Proteins co-purifying with eYFP-tagged EIF4E3 from procyclic Trypanosoma brucei, compared with an eYFP-DRBD4 control pull-down

EIF4E3 is one of several cap-binding eIF4E homologues in trypanosomes. It pairs with the scaffold protein EIF4G4 to form one of the two main eIF4F-like translation initiation complexes. Procyclic (insect-stage) T. brucei expressing only an N-terminally eYFP-tagged EIF4E3 were cryo-milled, and the tagged protein was captured with anti-GFP nanobody beads without RNase treatment. The control was the same pull-down from cells expressing an eYFP-tagged nuclear RNA-binding protein, DRBD4.

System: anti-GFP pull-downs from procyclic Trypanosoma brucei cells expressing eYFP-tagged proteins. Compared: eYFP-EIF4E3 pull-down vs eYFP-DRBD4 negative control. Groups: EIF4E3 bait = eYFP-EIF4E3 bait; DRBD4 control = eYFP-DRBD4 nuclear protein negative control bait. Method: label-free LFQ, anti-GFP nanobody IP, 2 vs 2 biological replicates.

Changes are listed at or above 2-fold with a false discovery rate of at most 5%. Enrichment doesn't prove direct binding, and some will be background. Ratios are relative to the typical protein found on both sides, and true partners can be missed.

Of 21 proteins compared, 2 were enriched.

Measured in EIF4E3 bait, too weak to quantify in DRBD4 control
gene,protein_name,replicates_detected
Tb927.11.11770,Eukaryotic translation initiation factor 4E-3,2/2
Tb927.11.10560,eukaryotic translation initiation factor 4 gamma 4,2/2

The tagged bait and its partner EIF4G4 were detected with the bait but not in the control. Co-purification of EIF4G4 supports the EIF4E3/EIF4G4 pairing of this eIF4F-like complex. Few proteins were quantified in these pull-downs, so weaker or substoichiometric partners are unlikely to show up here.